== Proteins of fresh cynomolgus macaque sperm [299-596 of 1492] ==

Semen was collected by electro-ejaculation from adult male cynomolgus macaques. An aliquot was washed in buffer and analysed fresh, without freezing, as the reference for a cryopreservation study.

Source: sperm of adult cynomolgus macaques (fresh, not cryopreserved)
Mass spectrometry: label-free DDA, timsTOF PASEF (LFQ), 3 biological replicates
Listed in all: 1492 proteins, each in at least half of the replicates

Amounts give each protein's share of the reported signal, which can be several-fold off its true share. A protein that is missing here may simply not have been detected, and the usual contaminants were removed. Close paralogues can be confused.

Gene or accession	Description	Amount (ppm)
PFKL	ATP-dependent 6-phosphofructokinase	630
A0A2K5U8M1	Testicular tissue protein Li 176(predicted)	630
GPX5	Epididymal secretory glutathione peroxidase	620
A0A2K5UGN9	Ig-like domain-containing protein	620
DYNLRB2	Dynein light chain roadblock	610
AKR1B1	Aldo_ket_red domain-containing protein	610
PSMB1	Proteasome subunit beta	610
WFDC8	Putative protease inhibitor WAP8 (Fragment)(predicted)	600
DNAI2	DNAI2 isoform 1(predicted)	600
UBE2D1	ZnF_CDGSH domain-containing protein	600
SPATC1	Spermatogenesis and centriole-associated protein 1(predicted)	600
NDUFA10	NADH dehydrogenase [ubiquinone] 1 alpha subcomplex subunit 10, mitochondrial	600
PRSS50	Peptidase S1 domain-containing protein	600
A0A2K5W9R2	Phosphoglycerate mutase	590
A0A2K5TW23	Macaca fascicularis brain cDNA clone: QmoA-12376, similar to human dynactin 2 (p50) (DCTN2), mRNA, RefSeq: NM_006400.3	590
A0A2K5VN07	LRRC37AB_C domain-containing protein	590
PRSS21	Peptidase S1 domain-containing protein	580
ADAM32	Disintegrin and metalloproteinase domain-containing protein 32(predicted)	580
AHCY	Adenosylhomocysteinase	580
PPP3CC	Serine/threonine-protein phosphatase	580
NADSYN1	Glutamine-dependent NAD(+) synthetase	580
TEPP	TEPP isoform 1(predicted)	580
NNT	NAD(P) transhydrogenase, mitochondrial(predicted)	570
BDP1	SANT domain-containing protein	570
A0A2K5VPW8	Cylicin_N domain-containing protein	570
CFAP45	Cilia and flagella associated protein 45(predicted)	570
CFAP58	Cilia and flagella associated protein 58(predicted)	560
PGD	6-phosphogluconate dehydrogenase, decarboxylating	560
LYZL4	Lysozyme A(predicted)	560
PDHA1	Pyruvate dehydrogenase E1 component subunit alpha, somatic form, mitochondrial	550
PSMA5	Proteasome subunit alpha type	550
PDK3	Protein-serine/threonine kinase	550
CFAP57	CFAP57 isoform 2(predicted)	540
AK1	Adenylate kinase isoenzyme 1	540
ACACA	ACACA isoform 15(predicted)	540
DNAJB13	J domain-containing protein	540
RIBC1	RIB43A-like with coiled-coils protein 1	540
A0A2K5VFN5	FABP domain-containing protein	530
LCP1	L-plastin(predicted)	530
A0A2K5WL28	LRRcap domain-containing protein	530
XPO7	Importin N-terminal domain-containing protein	530
UGP2	UTP--glucose-1-phosphate uridylyltransferase	530
UQCRB	Cytochrome b-c1 complex subunit 7	520
SPATA31H1	C2orf16 isoform 2(predicted)	520
HTATIP2	Semialdhyde_dh domain-containing protein	520
ACTL7A	Actin-like protein 7A	520
GPC2	Glypican-2(predicted)	510
NME1-NME2	Nucleoside diphosphate kinase	510
SLC2A5	MFS domain-containing protein	510
GLB1L	Beta-galactosidase-1-like protein	500
CST3	Cystatin domain-containing protein	500
I7G7U1	Macaca fascicularis brain cDNA clone: QbsB-10932, similar to human proteasome (prosome, macropain) 26S subunit, ATPase, 5(PSMC5), mRNA, RefSeq: NM_002805.4	500
A0A2K5TRZ3	Fertilin alpha-I isoform(predicted)	500
CABYR	Calcium-binding tyrosine phosphorylation-regulated protein	500
C2orf70	Chromosome 2 open reading frame 70(predicted)	500
Q4R4Y6	Brain cDNA, clone: QtrA-10046, similar to human protein phosphatase 2 (formerly 2A), regulatory subunitA (PR 65), alpha isoform (PPP2R1A)	500
SLC25A10	Mitochondrial dicarboxylate carrier(predicted)	500
NDUFS5	NADH dehydrogenase [ubiquinone] iron-sulfur protein 5	500
EQTN	Acrosome formation-associated factor(predicted)	500
TXNDC2	Thioredoxin domain-containing protein	490
A0A2K5WAD7	Carboxylic ester hydrolase	490
CPT2	Carnitine O-palmitoyltransferase 2, mitochondrial	490
CCDC151	CCDC151 isoform 4(predicted)	480
A0A2K5W7C2	PKS_ER domain-containing protein	480
MPI	Mannose-6-phosphate isomerase	480
A0A2K5TRT3	calcium-binding mitochondrial carrier protein SCaMC-1-like(predicted)	480
SUCLG2	Succinate--CoA ligase	480
PLBD1	Phospholipase B-like	470
NDUFB10	NADH dehydrogenase [ubiquinone] 1 beta subcomplex subunit 10(predicted)	470
CA4	Alpha-carbonic anhydrase domain-containing protein	470
CD46	Membrane cofactor protein	460
ST13	TPR_REGION domain-containing protein	460
FAM71B	DUF3699 domain-containing protein	450
GSTP1	Glutathione S-transferase P1	450
HSPA5	78 kDa glucose-regulated protein(predicted)	450
A0A2K5V8Y4	Hydroxyacyl-CoA dehydrogenase(predicted)	450
NDUFS4	NADH-ubiquinone oxidoreductase 18 kDa subunit(predicted)	450
NDUFS6	NADH dehydrogenase [ubiquinone] iron-sulfur protein 6, mitochondrial	440
SSSCA1	Autoantigen p27(predicted)	440
IDH3G	Isocitrate dehydrogenase [NAD] subunit gamma, mitochondrial	440
A0A2K5UXW9	UPF0160 protein MYG1, mitochondrial(predicted)	440
Q4R5N5	Serine/threonine-protein phosphatase	440
SLC25A19	Mitochondrial thiamine pyrophosphate carrier	430
SOD2	Superoxide dismutase [Mn], mitochondrial	430
AKR1A1	Aldo_ket_red domain-containing protein	430
USP7	Ubiquitin specific peptidase 7(predicted)	430
NDUFA12	NADH dehydrogenase [ubiquinone] 1 alpha subcomplex subunit 12	430
TTC25	TTC25 isoform 1(predicted)	420
CFAP44	CFAP44 isoform 2(predicted)	420
LETM1	LETM1 and EF-hand domain-containing protein 1, mitochondrial(predicted)	420
RARS	Arginyl-tRNA synthetase, cytoplasmic(predicted)	420
PRDX6	Peroxiredoxin-6	420
SPAG8	Sperm associated antigen 8	420
ACTRT2	Actin-related protein T2	400
PLIN3	Perilipin	400
PSMA7L	Proteasome subunit alpha type-7-like	400
HYDIN	Hydrocephalus-inducing protein homolog(predicted)	400
RAB14	Ras-related protein Rab-14 (Fragment)(predicted)	400
A0A2K5W3S9	AAA domain-containing protein	390
SLC25A4	Solute carrier family 25 member 4 isoform 1 (Fragment)(predicted)	390
AK7	Adenylate kinase 7	390
CAPZA3	F-actin-capping protein subunit alpha-3	390
LRRC23	Leucine-rich protein B7(predicted)	390
STXBP2	Syntaxin binding protein 2(predicted)	380
A0A2K5WD70	Beta-hexosaminidase	380
HSPA4	Heat shock 70 kDa protein 4(predicted)	380
DPEP3	Dipeptidase 3	380
PSMA4	Proteasome subunit alpha type-4	380
CCDC173	HCG15219, isoform CRA_b(predicted)	370
A0A2K5U5I8	MRPS36 isoform 1(predicted)	370
DNAJA4	DNAJA4 isoform 1(predicted)	370
ALPL	Alkaline phosphatase	370
GDI1	Rab GDP dissociation inhibitor alpha	370
BLMH	Bleomycin hydrolase(predicted)	370
SPAG17	Sperm associated antigen 17(predicted)	370
GAS8	GAS domain-containing protein	370
UBR4	UBR-type domain-containing protein	370
A0A2K5VXS5	DJ-1_PfpI domain-containing protein	370
ARMC3	Beta-catenin-like protein(predicted)	370
NDUFS8	NADH dehydrogenase [ubiquinone] iron-sulfur protein 8, mitochondrial	370
RGS22	Regulator of G protein signaling 22(predicted)	360
NSFL1C	NSFL1 cofactor p47 isoform a (Fragment)(predicted)	360
RSPH9	Radial spoke head protein 9 homolog isoform 1(predicted)	360
AK9	AK9 isoform 3(predicted)	350
CSNK2A2	Protein kinase domain-containing protein	350
ATP8B3	Phospholipid-transporting ATPase	350
CSNK2B	Chimera Csnk2b-Ly6g5b splicing isoform 992(predicted)	350
UCHL3	Ubiquitin carboxyl-terminal hydrolase	350
CRYZ	PKS_ER domain-containing protein	340
A0A2K5VLB6	HDHD5 isoform 1(predicted)	340
ADAM2	Disintegrin and metalloproteinase domain-containing protein 2	340
CYB5R2	NADH-cytochrome b5 reductase	340
GPD2	Glycerol-3-phosphate dehydrogenase, mitochondrial	340
CHDH	Choline dehydrogenase, mitochondrial(predicted)	340
GDI2	Rab GDP dissociation inhibitor	340
CYC1	Cytochrome c1, heme protein, mitochondrial (Fragment)(predicted)	330
A0A2K5W7N4	T0056016 isoform 1(predicted)	330
PSMB3	Proteasome subunit beta	330
CUTC	CutC domain-containing protein	330
NDUFC2	NADH dehydrogenase [ubiquinone] 1 subunit C2	330
DBI	ACB domain-containing protein	330
TEKTIP1	Tektin bundle-interacting protein 1	320
PCMT1	Protein-L-isoaspartate(D-aspartate) O-methyltransferase	320
SPTY2D1OS	SPTY2D1 opposite strand	320
A0A2K5X451	J domain-containing protein	320
CCDC81	Coiled-coil domain containing 81(predicted)	320
PPP1R32	IIIG9 protein(predicted)	320
PSMD6	Macaca fascicularis brain cDNA clone: QbsB-10105, similar to human proteasome regulatory particle subunit p44S10 (p44S10), mRNA, RefSeq: NM_014814.1	320
PSMC2	26S proteasome regulatory subunit 7	320
CAPZB	F-actin-capping protein subunit beta	320
A0A2K5UXJ4	LRRC37AB_C domain-containing protein	320
PITPNA	Phosphatidylinositol transfer protein alpha isoform(predicted)	320
HUWE1	HECT, UBA and WWE domain containing 1, E3 ubiquitin protein ligase(predicted)	310
CCDC183	CCDC183 isoform 5(predicted)	310
BCAT2	Branched-chain-amino-acid aminotransferase	310
ATP5PO	ATP synthase subunit O, mitochondrial(predicted)	310
NRDC	Nardilysin isoform b(predicted)	310
A0A2K5UMR8	Thioredoxin domain-containing protein	310
NAXE	NAD(P)H-hydrate epimerase	310
CAMK4	Protein kinase domain-containing protein	310
QRICH2	Glutamine rich 2(predicted)	310
NME5	NDK domain-containing protein	310
PRUNE1	DHHA2 domain-containing protein	310
A0A2K5V0C2	Serine/threonine-protein phosphatase	310
PRCP	Lysosomal Pro-X carboxypeptidase isoform 1 preproprotein(predicted)	310
ME2	Malic enzyme	300
I7GHF9	Macaca fascicularis brain cDNA clone: QorA-11170, similar to human UBX domain containing 1 (UBXD1), mRNA, RefSeq: NM_025241.1	300
C10orf120	Chromosome 10 open reading frame 120(predicted)	300
HPRT1	Hypoxanthine-guanine phosphoribosyltransferase	300
A0A2K5WPC8	Sc328(predicted)	300
SLC16A1	MFS domain-containing protein	300
SPINT4	Serine peptidase inhibitor, Kunitz type 4	300
NSF	N-ethylmaleimide sensitive factor, vesicle fusing ATPase(predicted)	300
NUP155	Nucleoporin 155(predicted)	290
TEX43	Testis expressed 43(predicted)	290
LY6K	Toxin_TOLIP domain-containing protein	290
PLA1A	Lipase domain-containing protein	290
HSPH1	Heat shock 105kDa/110kDa protein 1, isoform CRA_a(predicted)	290
ODF3L1	Outer dense fiber protein 3-like protein 1(predicted)	280
A0A2K5X630	Thioredoxin reductase 2, mitochondrial(predicted)	280
GAA	P-type domain-containing protein	280
A0A2K5UUR3	Cylicin_N domain-containing protein	280
UBXN11	UBX domain protein 11(predicted)	280
A0A2K5V1C5	PCI domain-containing protein	280
A0A2K5VJ62	ABC transporter domain-containing protein	280
CAT	Catalase	280
PDPR	Pyruvate dehydrogenase phosphatase regulatory subunit, mitochondrial(predicted)	280
DRC7	Dynein regulatory complex subunit 7	280
NIT1	CN hydrolase domain-containing protein	280
THEG	THEG isoform 2(predicted)	280
CFAP20	DUF667 domain-containing protein	280
A0A2K5X7M7	Heat shock 70 kDa protein 1B(predicted)	270
CCDC63	Coiled-coil domain containing 63(predicted)	270
PCYT2	Ethanolamine-phosphate cytidylyltransferase(predicted)	270
ND5	NADH-ubiquinone oxidoreductase chain 5	270
XPNPEP1	Xaa-Pro aminopeptidase 1 isoform 1(predicted)	270
PTCHD3	SSD domain-containing protein	270
A0A2K5UH16	HDNR domain-containing protein	270
AGA	N(4)-(beta-N-acetylglucosaminyl)-L-asparaginase	270
UQCRH	Cytochrome b-c1 complex subunit 6, mitochondrial	270
A0A2K5WBY0	NADH dehydrogenase [ubiquinone] 1 alpha subcomplex subunit 11 isoform 1(predicted)	270
SYPL1	MARVEL domain-containing protein	270
SEPT12	Septin-type G domain-containing protein	270
CFAP43	WD repeat-containing protein 96(predicted)	260
AK8	Adenylate kinase 8	260
PSMC4	26S proteasome regulatory subunit 6B	260
C1orf194	C1orf194 isoform 1(predicted)	260
SSBP1	Single stranded DNA binding protein 1(predicted)	260
A0A2K5WQK8	Calponin-homology (CH) domain-containing protein	260
SLC25A5	Solute carrier family 25 member 5(predicted)	260
HIP1	I/LWEQ domain-containing protein	260
SLFNL1	Schlafen-like protein 1	260
APOO	MICOS complex subunit	260
ACTRT3	Actin related protein T3(predicted)	260
KIF9	Kinesin-like protein	260
A0A2K5UET7	Testis cDNA clone: QtsA-12633(predicted)	260
A0A2K5VIW7	Lysozyme D1(predicted)	260
MAOA	Amine oxidase	260
COX3	Cytochrome c oxidase subunit 3	260
SLC25A11	Solute carrier family 25 member 11(predicted)	250
QPCT	Peptidase_M28 domain-containing protein	250
SPATA33	SPATA33 isoform 1(predicted)	250
PSMA3	Proteasome subunit alpha type	250
A0A2K5VAL7	RanBD1 domain-containing protein	250
DDB1	CPSF_A domain-containing protein	250
DNAI3	Dynein axonemal intermediate chain 3	250
QtsA-19327	Histone H4	250
A0A2K5VRT2	Aminotran_5 domain-containing protein	250
HINT3	HIT domain-containing protein	250
LETM2	Letm1 RBD domain-containing protein	250
PLSCR2	Phospholipid scramblase	250
CFAP70	Cilia- and flagella-associated protein 70	250
CCDC40	Coiled-coil domain containing 40(predicted)	240
A0A2K5TMJ0	NAD(P)(+)--arginine ADP-ribosyltransferase	240
LONP1	Lon protease homolog, mitochondrial	240
BSPH1	Binder of sperm protein homolog 1	240
A0A2K5TS24	NADH dehydrogenase [ubiquinone] 1 beta subcomplex subunit 8, mitochondrial	240
BAG6	Ubiquitin-like domain-containing protein	240
GNPDA2	Glucosamine-6-phosphate isomerase	240
SIRT5	NAD-dependent protein deacylase sirtuin-5, mitochondrial	240
DNAJC11	J domain-containing protein	240
PRPS1/PRPS2	Ribose-phosphate pyrophosphokinase 1	240
SLC25A3	SLC25A3 isoform 11(predicted)	240
A0A2K5WKC2	FUN14 domain-containing protein 2(predicted)	240
IDH1	Isocitrate dehydrogenase	240
SPATA31E1	SPATA31 subfamily E member 1(predicted)	230
VPS13A	Intermembrane lipid transfer protein VPS13A	230
LRRC57	Leucine rich repeat containing 57(predicted)	230
GSN	Gelsolin isoform a(predicted)	230
DNAI7	Dynein axonemal intermediate chain 7	230
PSMC3	AAA domain-containing protein	230
GNPAT	Dihydroxyacetone phosphate acyltransferase	230
EZR	FERM domain-containing protein	230
OSBP2	Oxysterol-binding protein	230
BCKDHB	Transket_pyr domain-containing protein	220
MROH1	HEAT repeat-containing protein 7A isoform 1(predicted)	220
TSSK4	Protein kinase domain-containing protein	220
WDR64	WD repeat domain 64(predicted)	220
FNDC8	Fibronectin type III domain-containing protein 8	220
SPINK2	Serine protease inhibitor Kazal-type 2	220
GSR	Glutathione reductase	220
EFCAB5	EF-hand domain-containing protein	220
A0A2K5WEV9	T0149385 isoform 1(predicted)	220
DMAC2L	ATP synthase subunit s, mitochondrial	220
A0A2K5TMU0	WD_REPEATS_REGION domain-containing protein	220
ANXA2	Annexin	220
ARMT1	Damage-control phosphatase ARMT1	220
Q4R5K0	Elongation factor 1-alpha	220
HSPA8	Heat shock cognate 71 kDa protein(predicted)	220
A0A2K5USQ9	AMP-binding domain-containing protein	220
ATP5PF	ATP synthase peripheral stalk subunit F6, mitochondrial	220
TUBB	Tubulin beta chain	210
C15orf65	C15orf65 isoform 2(predicted)	210
GSTO2	Glutathione S-transferase omega 2(predicted)	210
G8F3A5	Aminotran_1_2 domain-containing protein	210
PTPMT1	TYR_PHOSPHATASE_2 domain-containing protein	210
DYDC1	DYDC1 isoform 2(predicted)	210
A0A2K5W2T7	Aspartyl aminopeptidase(predicted)	210
CTSF	Cathepsin F(predicted)	210
EFHB	EF-hand domain family member B(predicted)	210
A0A2K5W0Z0	PHB domain-containing protein	210
SPATA48	Spermatogenesis-associated protein 48(predicted)	210
WDR78	WD_REPEATS_REGION domain-containing protein	210
DNAL1	Dynein axonemal light chain 1(predicted)	210
SEPT7	Septin-type G domain-containing protein	210
PRMT5	Protein arginine N-methyltransferase 5	210
TSN	Translin(predicted)	210
IDH2	Isocitrate dehydrogenase [NADP], mitochondrial	210
DRC3	Dynein regulatory complex subunit 3	210
NDUFS7	Oxidored_q6 domain-containing protein	210
ADGB	Calpain catalytic domain-containing protein	210
STIP1	Stress-induced-phosphoprotein 1	200
A0A2K5WYX9	HCG40889, isoform CRA_b(predicted)	200
FLNB	Filamin-B isoform 4(predicted)	200
G7PFW8	POTRA domain-containing protein	200
A0A2K5WDC2	ATP synthase subunit g, mitochondrial(predicted)	200
SLC22A14	MFS domain-containing protein	200
G7P8V6	Macaca fascicularis brain cDNA clone: QtrA-15949, similar to human RAB11B, member RAS oncogene family (RAB11B), mRNA, RefSeq: NM_004218.1	200